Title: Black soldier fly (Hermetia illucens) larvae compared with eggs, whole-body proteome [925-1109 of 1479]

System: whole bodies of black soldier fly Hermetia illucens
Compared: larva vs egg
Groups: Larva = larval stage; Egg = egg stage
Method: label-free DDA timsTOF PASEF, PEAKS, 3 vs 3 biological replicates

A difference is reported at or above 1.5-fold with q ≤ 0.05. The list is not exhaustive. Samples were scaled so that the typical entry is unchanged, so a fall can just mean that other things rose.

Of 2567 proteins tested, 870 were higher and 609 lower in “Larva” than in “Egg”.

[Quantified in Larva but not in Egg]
gene_or_accession	protein_name	replicates_detected
XP_037923786.1	vitellogenin-5	3/3
XP_037906302.1	uncharacterized protein LOC119648605	3/3
XP_037912003.1	uncharacterized protein LOC119652135	3/3
XP_037911186.1	probable cytochrome P450 9f2	3/3
XP_037912361.1	zinc carboxypeptidase A 1-like	3/3
XP_037904975.1	probable chitinase 10	3/3
XP_037913978.1	trehalase isoform X3	3/3
XP_037916790.1	cytochrome P450 4d1-like	3/3
XP_037906801.1	ATP-binding cassette sub-family G member 4	3/3
XP_037908546.1	uncharacterized protein LOC119650099	3/3
XP_037908575.1	brachyurin-like	3/3
XP_037920672.1	membrane-bound alkaline phosphatase-like	3/3
XP_037909044.1	heat shock protein 27-like	3/3
XP_037917564.1	glyoxylate reductase/hydroxypyruvate reductase-like	3/3
XP_037918440.1	transmembrane protease serine 9-like	3/3
XP_037921085.1	uncharacterized protein CG45076 isoform X1	3/3
XP_037910934.1	probable cytochrome P450 6a20	3/3
XP_037923469.1	fatty acid synthase	3/3
XP_037911199.1	phosphotriesterase-related protein-like	3/3
XP_037922695.1	leucine-rich repeat and immunoglobulin-like domain-containing nogo receptor-interacting protein 3	3/3
XP_037924781.1	transmembrane protease serine 9-like	3/3
XP_037913592.1	S-adenosylmethionine synthase isoform X2	3/3
XP_037920105.1	membrane alanyl aminopeptidase isoform X2	3/3
XP_037904610.1	chitin deacetylase 1 isoform X1	3/3
XP_037907246.1	isovaleryl-CoA dehydrogenase mitochondrial	3/3
XP_037913854.1	farnesol dehydrogenase-like	3/3
XP_037904525.1	fibrillin-3-like	3/3
XP_037905920.1	brachyurin	3/3
XP_037907686.1	methanethiol oxidase-like	3/3
XP_037913022.1	uncharacterized protein LOC119652781 isoform X2	3/3
XP_037913936.1	farnesol dehydrogenase-like	3/3
XP_037925169.1	ribosome-binding protein 1 isoform X3	3/3
XP_037906096.1	uncharacterized protein LOC119648416	3/3
XP_037903650.1	protein psiR-like isoform X3	3/3
XP_037916010.1	lipase member H-like	3/3
XP_037914199.1	maltase A3-like	3/3
XP_037912697.1	protein croquemort	3/3
XP_037903455.1	carbonic anhydrase 2-like	3/3
XP_037915387.1	protein unzipped	3/3
XP_037918341.1	trypsin-7-like	3/3
XP_037917533.1	nudix hydrolase 8 isoform X2	3/3
XP_037914198.1	maltase A3-like	3/3
XP_037911835.1	uncharacterized protein LOC119651990 isoform X2	3/3
XP_037922410.1	circadian clock-controlled protein daywake-like	3/3
XP_037925072.1	serine/threonine-protein phosphatase alpha-2 isoform isoform X2	3/3
XP_037923342.1	probable fatty acid-binding protein	3/3
XP_037921936.1	multidrug resistance-associated protein 1 isoform X8	3/3
XP_037902918.1	probable 28S rRNA (cytosine-C(5))-methyltransferase	3/3
XP_037914755.1	ATP-dependent translocase ABCB1 isoform X4	3/3
XP_037916968.1	nidogen	3/3
XP_037927134.1	UDP-glycosyltransferase UGT4-like isoform X1	3/3
XP_037927159.1	uncharacterized protein LOC119661761	3/3
XP_037916200.1	trypsin delta-like	3/3
XP_037919726.1	adult cuticle protein 1-like	3/3
XP_037920338.1	uncharacterized protein LOC119657489	3/3
XP_037922301.1	extended synaptotagmin-2 isoform X3	3/3
XP_037906491.1	glutathione S-transferase 1-like	3/3
XP_037903257.1	cytochrome P450 6a2-like	3/3
XP_037916880.1	esterase B1-like isoform X1	3/3
XP_037915937.1	beta-1 3-glucan-binding protein-like	3/3
XP_037911286.1	pupal cuticle protein Edg-84A-like	3/3
XP_037922217.1	phenoloxidase 2-like	3/3
XP_037906187.1	uncharacterized protein LOC119648493	3/3
XP_037904731.1	choline-phosphate cytidylyltransferase A isoform X2	3/3
XP_037910560.1	protein G12-like isoform X3	3/3
XP_037908442.1	vanin-like protein 1	3/3
XP_037926874.1	alpha-aminoadipic semialdehyde synthase mitochondrial	3/3
XP_037920219.1	endocuticle structural glycoprotein SgAbd-2-like	3/3
XP_037909233.1	antigen 5 like allergen Cul n 1-like	3/3
XP_037921738.1	uncharacterized protein LOC119658414	3/3
XP_037902988.1	transmembrane protease serine 9-like	3/3
XP_037909236.1	antigen 5 like allergen Cul n 1-like	3/3
XP_037925004.1	probable fatty acid-binding protein	3/3
XP_037904592.1	alanine--glyoxylate aminotransferase 2 mitochondrial	3/3
XP_037920106.1	ctenidin-3-like	3/3
XP_037912992.1	larval cuticle protein A2B-like isoform X2	3/3
XP_037914718.1	trypsin delta-like	3/3
XP_037912214.1	cytochrome b5-related protein-like	3/3
XP_037920708.1	glutathione S-transferase theta-3	3/3
XP_037915219.1	retinitis pigmentosa 1-like 1 protein	3/3
XP_037918346.1	uncharacterized protein LOC119656104	3/3
XP_037910648.1	uncharacterized protein LOC119651241	3/3
XP_037917323.1	uncharacterized protein LOC119655493	3/3
XP_037910992.1	guanine deaminase	3/3
XP_037914813.1	serine protease SP24D-like	3/3
XP_037910883.1	probable cytochrome P450 6a21	3/3
XP_037908606.1	brachyurin-like	3/3
XP_037906818.1	procollagen-lysine 2-oxoglutarate 5-dioxygenase	3/3
XP_037906363.1	larval cuticle protein A1A isoform X4	3/3
XP_037927157.1	altered inheritance of mitochondria protein 3-like	3/3
XP_037924366.1	UDP-glycosyltransferase UGT5-like	3/3
XP_037926062.1	serine/threonine-protein phosphatase 2B catalytic subunit 3-like isoform X6	3/3
XP_037917813.1	cytochrome P450 4d2-like	3/3

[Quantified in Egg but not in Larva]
gene_or_accession	name	replicates_detected
XP_037915025.1	uncharacterized protein LOC119653938	3/3
XP_037916124.1	1-phosphatidylinositol 4 5-bisphosphate phosphodiesterase gamma-1 isoform X2	3/3
XP_037903431.1	PI-stichotoxin-She2a-like	3/3
XP_037917345.1	protein PRRC2C	3/3
XP_037915717.1	uncharacterized protein LOC119654405	3/3
XP_037907437.1	probable ATP-dependent RNA helicase DDX20	3/3
XP_037916879.1	methylosome subunit pICln	3/3
XP_037912863.1	nuclear pore complex protein Nup133	3/3
XP_037913308.1	NAD(P)H-hydrate epimerase	3/3
XP_037919089.1	rho-associated protein kinase 1 isoform X2	3/3
XP_037924967.1	uncharacterized protein LOC119660466	3/3
XP_037906903.1	alcohol dehydrogenase 2-like	3/3
XP_037902612.1	LDLR chaperone boca	3/3
XP_037915539.1	death-associated protein 1	3/3
XP_037921942.1	ataxin-2 homolog isoform X2	3/3
XP_037912965.1	hydroxymethylglutaryl-CoA lyase mitochondrial	3/3
XP_037926766.1	mucin-17 isoform X2	3/3
XP_037905350.1	diphosphoinositol polyphosphate phosphohydrolase 1	3/3
XP_037919060.1	xaa-Pro aminopeptidase 3 isoform X2	3/3
XP_037921896.1	39S ribosomal protein L22 mitochondrial	3/3
XP_037916192.1	ras-related protein Rab-4B	3/3
XP_037902654.1	actin-like protein 6B	3/3
XP_037925831.1	heat shock 70 kDa protein 14	3/3
XP_037902963.1	NEDD8-conjugating enzyme UBE2F-like	3/3
XP_037917485.1	histone PARylation factor 1-like	3/3
XP_037902589.1	mitochondrial import inner membrane translocase subunit Tim21	3/3
XP_037924143.1	turripeptide Lol9.1	3/3
XP_037913973.1	trehalase isoform X2	3/3
XP_037914523.1	regulator of nonsense transcripts 1 homolog	3/3
XP_037913591.1	S-adenosylmethionine synthase isoform X1	3/3
XP_037926860.1	adult cuticle protein 1-like	3/3
XP_037909571.1	beclin-1-like protein	3/3
XP_037903232.1	protein nessun dorma	3/3
XP_037910948.1	serine/arginine-rich splicing factor 7 isoform X2	3/3
XP_037918601.1	uncharacterized protein LOC119656255	3/3
XP_037915139.1	hsp70-binding protein 1	3/3
XP_037921957.1	CCA tRNA nucleotidyltransferase 1 mitochondrial isoform X2	3/3
XP_037919424.1	rab3 GTPase-activating protein regulatory subunit isoform X1	3/3
XP_037914506.1	cell division cycle protein 20 homolog isoform X2	3/3
XP_037912481.1	(E3-independent) E2 ubiquitin-conjugating enzyme UBE2O	3/3
XP_037917300.1	centromere/kinetochore protein zw10	3/3
XP_037925235.1	histone-arginine methyltransferase CARMER	3/3
XP_037920101.1	replication factor C subunit 5	3/3
XP_037905272.1	protein arginine N-methyltransferase 5-like	3/3
XP_037926870.1	uncharacterized protein LOC119661552	3/3
XP_037906446.1	uncharacterized protein LOC119648709	3/3
XP_037914280.1	serine/threonine-protein kinase grp	3/3
XP_037915372.1	protein ELYS	3/3
XP_037916222.1	zinc finger protein 622 isoform X1	3/3
XP_037921133.1	pancreatic triacylglycerol lipase	3/3
XP_037915920.1	cytochrome c oxidase assembly factor 6 homolog	3/3
XP_037911243.1	DNA polymerase delta subunit 2 isoform X2	3/3
XP_037925872.1	procathepsin L	3/3
XP_037915649.1	disheveled-associated activator of morphogenesis 1 isoform X4	3/3
XP_037908403.1	vacuolar protein-sorting-associated protein 36	3/3
XP_037925753.1	ubiquitin-fold modifier 1	3/3
XP_037906811.1	mitotic spindle assembly checkpoint protein MAD2A	3/3
XP_037926968.1	pancreatic triacylglycerol lipase-like	3/3
XP_037910478.1	translin-associated protein X	3/3
XP_037918956.1	double-stranded RNA-specific editase 1-like isoform X2	3/3
XP_037926413.1	kinesin-like protein KIN-7I	3/3
XP_037913766.1	nuclear pore complex protein Nup107	3/3
XP_037907643.1	NEDD8-conjugating enzyme Ubc12	3/3
XP_037920947.1	DNA ligase 1 isoform X4	3/3
XP_037905065.1	nudC domain-containing protein 3	3/3
XP_037917481.1	chromatin-remodeling complex ATPase chain Iswi	3/3
XP_037911228.1	putative oxidoreductase GLYR1 homolog	3/3
XP_037908551.1	uncharacterized protein LOC119650103	3/3
XP_037924731.1	pre-mRNA-splicing factor ISY1 homolog	3/3
XP_037909878.1	nuclear pore complex protein Nup58	3/3
XP_037903585.1	uncharacterized protein LOC119646959	3/3
XP_037926802.1	protein FAM136A	3/3
XP_037922996.1	cyclin-G-associated kinase	3/3
XP_037923695.1	neurofilament heavy polypeptide-like	3/3
XP_037922685.1	uncharacterized protein LOC119658929	3/3
XP_037921520.1	thioredoxin reductase 1 mitochondrial-like isoform X1	3/3
XP_037924853.1	E3 ubiquitin-protein ligase HRD1 isoform X2	3/3
XP_037909048.1	heat shock protein 27-like	3/3
XP_037908849.1	POC1 centriolar protein homolog isoform X2	3/3
XP_037912957.1	CCR4-NOT transcription complex subunit 6-like isoform X1	3/3
XP_037918788.1	nucleoporin Nup35	3/3
XP_037923030.1	SWI/SNF complex subunit SMARCC2 isoform X2	3/3
XP_037911628.1	SWI/SNF-related matrix-associated actin-dependent regulator of chromatin subfamily A containing DEAD/H box 1 homolog	3/3
XP_037903241.1	probable nucleoporin Nup54	3/3
XP_037906834.1	inner nuclear membrane protein Man1	3/3
XP_037916518.1	histone H1-like	3/3
XP_037923933.1	protein arginine N-methyltransferase 1	3/3
XP_037921440.1	ADP-ribosylation factor-like protein 3	3/3
XP_037913701.1	uncharacterized protein LOC119653205	3/3
XP_037917721.1	homeobox protein 5	3/3
XP_037919204.1	NFU1 iron-sulfur cluster scaffold homolog mitochondrial-like	3/3
XP_037917307.1	DNA-directed RNA polymerase II subunit RPB3	3/3